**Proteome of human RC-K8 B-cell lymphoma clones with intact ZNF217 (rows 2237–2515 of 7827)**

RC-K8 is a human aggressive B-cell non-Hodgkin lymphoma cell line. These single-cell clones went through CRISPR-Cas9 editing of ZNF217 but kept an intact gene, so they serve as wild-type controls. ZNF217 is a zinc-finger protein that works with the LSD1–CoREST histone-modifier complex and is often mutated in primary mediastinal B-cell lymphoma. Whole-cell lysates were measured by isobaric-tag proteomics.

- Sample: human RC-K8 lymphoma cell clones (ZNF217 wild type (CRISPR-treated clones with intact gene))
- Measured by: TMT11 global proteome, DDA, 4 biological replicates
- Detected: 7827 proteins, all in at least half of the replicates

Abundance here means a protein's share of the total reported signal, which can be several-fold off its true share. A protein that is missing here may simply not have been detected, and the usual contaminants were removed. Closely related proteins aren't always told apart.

Rank,Gene,Protein name,Share (%)
2237,JPT2,Jupiter microtubule associated homolog 2,0.013
2238,GFUS,GDP-L-fucose synthase,0.013
2239,DDRGK1,DDRGK domain-containing protein 1,0.013
2240,SGO2,Shugoshin 2,0.013
2241,PCYT1A,Choline-phosphate cytidylyltransferase A,0.013
2242,DNAJC12,DnaJ homolog subfamily C member 12,0.013
2243,WDR11,WD repeat-containing protein 11,0.013
2244,TSG101,Tumor susceptibility gene 101 protein,0.013
2245,PNPLA6,Patatin-like phospholipase domain-containing protein 6,0.013
2246,STK25,Serine/threonine-protein kinase 25,0.013
2247,SEC62,Translocation protein SEC62,0.013
2248,CDK5RAP2,CDK5 regulatory subunit-associated protein 2,0.013
2249,HIP1,Huntingtin-interacting protein 1,0.013
2250,COPS8,COP9 signalosome complex subunit 8,0.013
2251,ATP2A3,Sarcoplasmic/endoplasmic reticulum calcium ATPase 3,0.013
2252,ZCCHC9,Zinc finger CCHC domain-containing protein 9,0.013
2253,SUN1,SUN domain-containing protein 1,0.013
2254,MRPL1,Large ribosomal subunit protein uL1m,0.013
2255,NUP107,Nuclear pore complex protein Nup107,0.013
2256,WDR75,WD repeat-containing protein 75,0.013
2257,RFC2,Replication factor C subunit 2,0.013
2258,MFAP1,Microfibrillar-associated protein 1,0.013
2259,GSS,Glutathione synthetase,0.013
2260,PASK,PAS domain-containing serine/threonine-protein kinase,0.013
2261,CENPC,Centromere protein C,0.013
2262,EIF4E,Eukaryotic translation initiation factor 4E,0.013
2263,CPD,Carboxypeptidase D,0.013
2264,CIT,Citron Rho-interacting kinase,0.013
2265,ATP6V1H,V-type proton ATPase subunit H,0.013
2266,UBN2,Ubinuclein-2,0.013
2267,RPL15,Large ribosomal subunit protein eL15,0.013
2268,EIF3E,Eukaryotic translation initiation factor 3 subunit E,0.013
2269,ZNFX1,NFX1-type zinc finger-containing protein 1,0.013
2270,KPNA4,Importin subunit alpha-3,0.013
2271,PAK1IP1,p21-activated protein kinase-interacting protein 1,0.013
2272,PWP1,Periodic tryptophan protein 1 homolog,0.013
2273,DRG2,Developmentally-regulated GTP-binding protein 2,0.013
2274,ASCC2,Activating signal cointegrator 1 complex subunit 2,0.013
2275,TUT4,Terminal uridylyltransferase 4,0.013
2276,GALNT1,Polypeptide N-acetylgalactosaminyltransferase 1,0.013
2277,FAM107B,Protein FAM107B,0.013
2278,AARS2,"Alanine--tRNA ligase, mitochondrial",0.013
2279,DDX28,Probable ATP-dependent RNA helicase DDX28,0.013
2280,AKAP17A,A-kinase anchor protein 17A,0.013
2281,UQCC2,Ubiquinol-cytochrome c reductase complex assembly factor 2,0.013
2282,MRPL38,Large ribosomal subunit protein mL38,0.013
2283,ARF5,ADP-ribosylation factor 5,0.013
2284,TLE3,Transducin-like enhancer protein 3,0.013
2285,DCUN1D1,DCN1-like protein 1,0.013
2286,ERVK3-1,Endogenous retrovirus group K3 member 1,0.013
2287,GTF3A,Transcription factor IIIA,0.013
2288,ARIH1,E3 ubiquitin-protein ligase ARIH1,0.013
2289,GADD45GIP1,Large ribosomal subunit protein mL64,0.013
2290,C2orf49,Ashwin,0.013
2291,ANXA4,Annexin A4,0.013
2292,UIMC1,BRCA1-A complex subunit RAP80,0.013
2293,ZNF830,Zinc finger protein 830,0.013
2294,PPA2,"Inorganic pyrophosphatase 2, mitochondrial",0.013
2295,LMCD1,LIM and cysteine-rich domains protein 1,0.013
2296,PATL1,Protein PAT1 homolog 1,0.013
2297,NCOA1,Nuclear receptor coactivator 1,0.013
2298,DNAJB6,DnaJ homolog subfamily B member 6,0.013
2299,GNL3L,Guanine nucleotide-binding protein-like 3-like protein,0.013
2300,RMDN1,Regulator of microtubule dynamics protein 1,0.013
2301,SH3GLB1,Endophilin-B1,0.013
2302,PYURF,"Protein preY, mitochondrial",0.013
2303,PCCB,"Propionyl-CoA carboxylase beta chain, mitochondrial",0.013
2304,BBX,HMG box transcription factor BBX,0.013
2305,NDUFA5,NADH dehydrogenase [ubiquinone] 1 alpha subcomplex subunit 5,0.013
2306,ARMT1,Damage-control phosphatase ARMT1,0.013
2307,BLVRA,Biliverdin reductase A,0.013
2308,IKBKG,NF-kappa-B essential modulator,0.013
2309,NCF2,Neutrophil cytosol factor 2,0.013
2310,SRCAP,Helicase SRCAP,0.013
2311,RESF1,Retroelement silencing factor 1,0.013
2312,CBL,E3 ubiquitin-protein ligase CBL,0.013
2313,USP39,Ubiquitin carboxyl-terminal hydrolase 39,0.013
2314,TARDBP,TAR DNA-binding protein 43,0.013
2315,GOLPH3,Golgi phosphoprotein 3,0.013
2316,EIF3M,Eukaryotic translation initiation factor 3 subunit M,0.013
2317,SACM1L,Phosphatidylinositol-3-phosphatase SAC1,0.013
2318,SETD3,Actin-histidine N-methyltransferase,0.013
2319,FECH,"Ferrochelatase, mitochondrial",0.013
2320,ATE1,Arginyl-tRNA--protein transferase 1,0.013
2321,TIMM13,Mitochondrial import inner membrane translocase subunit Tim13,0.013
2322,MMAB,Corrinoid adenosyltransferase MMAB,0.013
2323,DARS2,"Aspartate--tRNA ligase, mitochondrial",0.013
2324,COG4,Conserved oligomeric Golgi complex subunit 4,0.013
2325,CEP41,Centrosomal protein of 41 kDa,0.013
2326,NOTCH2,Neurogenic locus notch homolog protein 2,0.013
2327,NUF2,Kinetochore protein Nuf2,0.013
2328,FYTTD1,UAP56-interacting factor,0.013
2329,MIA2,Melanoma inhibitory activity protein 2,0.013
2330,HPRT1,Hypoxanthine-guanine phosphoribosyltransferase,0.013
2331,PCNP,PEST proteolytic signal-containing nuclear protein,0.013
2332,RPL30,Large ribosomal subunit protein eL30,0.013
2333,C17orf75,Protein Njmu-R1,0.013
2334,METTL16,RNA N(6)-adenosine-methyltransferase METTL16,0.013
2335,RALA,Ras-related protein Ral-A,0.013
2336,ZNF280C,Zinc finger protein 280C,0.013
2337,STAG2,Cohesin subunit SA-2,0.013
2338,GGA2,ADP-ribosylation factor-binding protein GGA2,0.013
2339,CPSF7,Cleavage and polyadenylation specificity factor subunit 7,0.013
2340,SRSF10,Serine/arginine-rich splicing factor 10,0.013
2341,EMD,Emerin,0.013
2342,GCLC,Glutamate--cysteine ligase catalytic subunit,0.013
2343,ARHGAP1,Rho GTPase-activating protein 1,0.013
2344,HAUS5,HAUS augmin-like complex subunit 5,0.013
2345,NOTCH1,Neurogenic locus notch homolog protein 1,0.013
2346,ARL6IP4,ADP-ribosylation factor-like protein 6-interacting protein 4,0.013
2347,NOSIP,Nitric oxide synthase-interacting protein,0.013
2348,PSMD9,26S proteasome non-ATPase regulatory subunit 9,0.013
2349,NCBP3,Nuclear cap-binding protein subunit 3,0.013
2350,RANBP3,Ran-binding protein 3,0.013
2351,NELFA,Negative elongation factor A,0.013
2352,MRPL16,Large ribosomal subunit protein uL16m,0.013
2353,WAS,Actin nucleation-promoting factor WAS,0.013
2354,ASPSCR1,Tether containing UBX domain for GLUT4,0.013
2355,MTPN,Myotrophin,0.013
2356,LRCH3,DISP complex protein LRCH3,0.013
2357,GNB1,Guanine nucleotide-binding protein G(I)/G(S)/G(T) subunit beta-1,0.013
2358,GK/GK3,Glycerol kinase,0.013
2359,WASH2P/WASH3P/WASHC1,WAS protein family homolog 2,0.013
2360,DDX55,ATP-dependent RNA helicase DDX55,0.013
2361,HEBP2,Heme-binding protein 2,0.013
2362,ESYT2,Extended synaptotagmin-2,0.013
2363,ACSL1,Long-chain-fatty-acid--CoA ligase 1,0.013
2364,SNRPB,Small nuclear ribonucleoprotein-associated proteins B and B',0.013
2365,SLC25A1,"Tricarboxylate transport protein, mitochondrial",0.013
2366,TMA16,Translation machinery-associated protein 16,0.013
2367,RRP8,Ribosomal RNA-processing protein 8,0.013
2368,YARS2,"Tyrosine--tRNA ligase, mitochondrial",0.013
2369,GALE,UDP-glucose 4-epimerase,0.013
2370,MTPAP,"Poly(A) RNA polymerase, mitochondrial",0.013
2371,ARID3A,AT-rich interactive domain-containing protein 3A,0.013
2372,QTRT2,Queuine tRNA-ribosyltransferase accessory subunit 2,0.013
2373,TBCB,Tubulin-folding cofactor B,0.013
2374,COMMD1,COMM domain-containing protein 1,0.013
2375,ZNF24,Zinc finger protein 24,0.013
2376,BCL9L,B-cell CLL/lymphoma 9-like protein,0.013
2377,IKZF1,DNA-binding protein Ikaros,0.013
2378,DCPS,m7GpppX diphosphatase,0.012
2379,GSN,Gelsolin,0.012
2380,MAK16,Protein MAK16 homolog,0.012
2381,MTCL2,Microtubule cross-linking factor 2,0.012
2382,VIPAS39,Spermatogenesis-defective protein 39 homolog,0.012
2383,ACTR1A,Alpha-centractin,0.012
2384,GTF2F2,General transcription factor IIF subunit 2,0.012
2385,PCBP1,Poly(rC)-binding protein 1,0.012
2386,GFM2,"Ribosome-releasing factor 2, mitochondrial",0.012
2387,GCFC2,Intron Large complex component GCFC2,0.012
2388,TERF2,Telomeric repeat-binding factor 2,0.012
2389,EDC3,Enhancer of mRNA-decapping protein 3,0.012
2390,MRPL45,Large ribosomal subunit protein mL45,0.012
2391,NCAPG2,Condensin-2 complex subunit G2,0.012
2392,CIZ1,Cip1-interacting zinc finger protein,0.012
2393,CAPNS1,Calpain small subunit 1,0.012
2394,ARAP1,"Arf-GAP with Rho-GAP domain, ANK repeat and PH domain-containing protein 1",0.012
2395,DLGAP4,Disks large-associated protein 4,0.012
2396,EEFSEC,Selenocysteine-specific elongation factor,0.012
2397,DAAM1,Disheveled-associated activator of morphogenesis 1,0.012
2398,CWC15,Spliceosome-associated protein CWC15 homolog,0.012
2399,CEP85,Centrosomal protein of 85 kDa,0.012
2400,BCKDHB,"2-oxoisovalerate dehydrogenase subunit beta, mitochondrial",0.012
2401,GPT2,Alanine aminotransferase 2,0.012
2402,OTUB1,Ubiquitin thioesterase OTUB1,0.012
2403,BCAT1,"Branched-chain-amino-acid aminotransferase, cytosolic",0.012
2404,REPS1,RalBP1-associated Eps domain-containing protein 1,0.012
2405,RPS20,Small ribosomal subunit protein uS10,0.012
2406,RSRC1,Serine/Arginine-related protein 53,0.012
2407,WASF2,Actin-binding protein WASF2,0.012
2408,QRICH1,Transcriptional regulator QRICH1,0.012
2409,HS2ST1,Heparan sulfate 2-O-sulfotransferase 1,0.012
2410,POLR2C,DNA-directed RNA polymerase II subunit RPB3,0.012
2411,TBRG4,FAST kinase domain-containing protein 4,0.012
2412,THOC6,THO complex subunit 6,0.012
2413,STK26,Serine/threonine-protein kinase 26,0.012
2414,MTIF2,"Translation initiation factor IF-2, mitochondrial",0.012
2415,RPS15A,Small ribosomal subunit protein uS8,0.012
2416,CSTF1,Cleavage stimulation factor subunit 1,0.012
2417,SIRT2,NAD-dependent protein deacetylase sirtuin-2,0.012
2418,PUM1,Pumilio homolog 1,0.012
2419,NDUFA9,"NADH dehydrogenase [ubiquinone] 1 alpha subcomplex subunit 9, mitochondrial",0.012
2420,EXOC3,Exocyst complex component 3,0.012
2421,MAPKBP1,Mitogen-activated protein kinase-binding protein 1,0.012
2422,RPL34,Large ribosomal subunit protein eL34,0.012
2423,GPATCH1,G patch domain-containing protein 1,0.012
2424,SPOUT1,28S rRNA (uridine-N(3))-methyltransferase,0.012
2425,PSMD10,26S proteasome non-ATPase regulatory subunit 10,0.012
2426,STEEP1,STING ER exit protein,0.012
2427,TRIM26,Tripartite motif-containing protein 26,0.012
2428,IFIH1,Interferon-induced helicase C domain-containing protein 1,0.012
2429,UTP6,U3 small nucleolar RNA-associated protein 6 homolog,0.012
2430,PQBP1,Polyglutamine-binding protein 1,0.012
2431,PUS7L,Pseudouridylate synthase PUS7L,0.012
2432,POF1B,Protein POF1B,0.012
2433,NCK1,SH2/SH3 adapter protein NCK1,0.012
2434,DDX3Y,ATP-dependent RNA helicase DDX3Y,0.012
2435,PHF6,PHD finger protein 6,0.012
2436,FAS,Tumor necrosis factor receptor superfamily member 6,0.012
2437,CDK5RAP3,CDK5 regulatory subunit-associated protein 3,0.012
2438,LIMS1,LIM and senescent cell antigen-like-containing domain protein 1,0.012
2439,PIBF1,Progesterone-induced-blocking factor 1,0.012
2440,POLR2M,DNA-directed RNA polymerase II subunit GRINL1A,0.012
2441,DCXR,L-xylulose reductase,0.012
2442,PITPNA,Phosphatidylinositol transfer protein alpha isoform,0.012
2443,PHF20L1,PHD finger protein 20-like protein 1,0.012
2444,MIER1,Mesoderm induction early response protein 1,0.012
2445,TBL1XR1,F-box-like/WD repeat-containing protein TBL1XR1,0.012
2446,SCAMP3,Secretory carrier-associated membrane protein 3,0.012
2447,PPM1B,Protein phosphatase 1B,0.012
2448,ACAP2,"Arf-GAP with coiled-coil, ANK repeat and PH domain-containing protein 2",0.012
2449,THUMPD1,THUMP domain-containing protein 1,0.012
2450,SIRT1,NAD-dependent protein deacetylase sirtuin-1,0.012
2451,NDE1,Nuclear distribution protein nudE homolog 1,0.012
2452,PNO1,RNA-binding protein PNO1,0.012
2453,RPS14,Small ribosomal subunit protein uS11,0.012
2454,PFDN4,Prefoldin subunit 4,0.012
2455,TTC28,Tetratricopeptide repeat protein 28,0.012
2456,ARHGEF12,Rho guanine nucleotide exchange factor 12,0.012
2457,ELL,RNA polymerase II elongation factor ELL,0.012
2458,STT3B,Dolichyl-diphosphooligosaccharide--protein glycosyltransferase subunit STT3B,0.012
2459,ABCC1,Multidrug resistance-associated protein 1,0.012
2460,MRPL47,Large ribosomal subunit protein uL29m,0.012
2461,CCDC6,Coiled-coil domain-containing protein 6,0.012
2462,BCAS2,Pre-mRNA-splicing factor SPF27,0.012
2463,PUM2,Pumilio homolog 2,0.012
2464,LCOR,Ligand-dependent corepressor,0.012
2465,GRAP,GRB2-related adapter protein,0.012
2466,PHF5A,PHD finger-like domain-containing protein 5A,0.012
2467,NDRG3,Protein NDRG3,0.012
2468,CCP110,Centriolar coiled-coil protein of 110 kDa,0.012
2469,SEC24D,Protein transport protein Sec24D,0.012
2470,ATF2,Cyclic AMP-dependent transcription factor ATF-2,0.012
2471,P4HA2,Prolyl 4-hydroxylase subunit alpha-2,0.012
2472,PRRC1,Protein PRRC1,0.012
2473,EPG5,Ectopic P granules protein 5 homolog,0.012
2474,NHLRC2,NHL repeat-containing protein 2,0.012
2475,ATG2B,Autophagy-related protein 2 homolog B,0.012
2476,CDC16,Cell division cycle protein 16 homolog,0.012
2477,CDK5RAP1,Mitochondrial tRNA methylthiotransferase CDK5RAP1,0.012
2478,TMX3,Protein disulfide-isomerase TMX3,0.012
2479,PTER,N-acetyltaurine hydrolase,0.012
2480,ATXN2,Ataxin-2,0.012
2481,SCAF8,SR-related and CTD-associated factor 8,0.012
2482,POLD2,DNA polymerase delta subunit 2,0.012
2483,RABGEF1,Rab5 GDP/GTP exchange factor,0.012
2484,CLSPN,Claspin,0.012
2485,RPS19BP1,Active regulator of SIRT1,0.012
2486,PACSIN1,Protein kinase C and casein kinase substrate in neurons protein 1,0.012
2487,CC2D1B,Coiled-coil and C2 domain-containing protein 1B,0.012
2488,E2F4,Transcription factor E2F4,0.012
2489,MSTO1,Protein misato homolog 1,0.012
2490,POGLUT1,Protein O-glucosyltransferase 1,0.012
2491,SEPTIN8,Septin-8,0.012
2492,ZWILCH,Protein zwilch homolog,0.012
2493,MRPL46,Large ribosomal subunit protein mL46,0.012
2494,HNRNPH3,Heterogeneous nuclear ribonucleoprotein H3,0.012
2495,DHX57,Putative ATP-dependent RNA helicase DHX57,0.012
2496,NPAT,Protein NPAT,0.012
2497,PPIF,"Peptidyl-prolyl cis-trans isomerase F, mitochondrial",0.012
2498,ANKZF1,tRNA endonuclease ANKZF1,0.012
2499,MTNAP1,Mitochondrial nucleoid-associated protein 1,0.012
2500,ESCO2,N-acetyltransferase ESCO2,0.012
2501,STAMBP,STAM-binding protein,0.012
2502,WDR18,WD repeat-containing protein 18,0.012
2503,UBE4B,Ubiquitin conjugation factor E4 B,0.012
2504,RPF1,Ribosome production factor 1,0.012
2505,RTF2,Replication termination factor 2,0.012
2506,RREB1,Ras-responsive element-binding protein 1,0.012
2507,TUT1,Speckle targeted PIP5K1A-regulated poly(A) polymerase,0.012
2508,ECI2,Enoyl-CoA delta isomerase 2,0.012
2509,COG5,Conserved oligomeric Golgi complex subunit 5,0.012
2510,TLK2,Serine/threonine-protein kinase tousled-like 2,0.012
2511,TTC33,Tetratricopeptide repeat protein 33,0.012
2512,VRK2,Serine/threonine-protein kinase VRK2,0.012
2513,IL4I1,L-amino-acid oxidase,0.012
2514,ZRANB2,Zinc finger Ran-binding domain-containing protein 2,0.012
2515,PPP1R18,Phostensin,0.012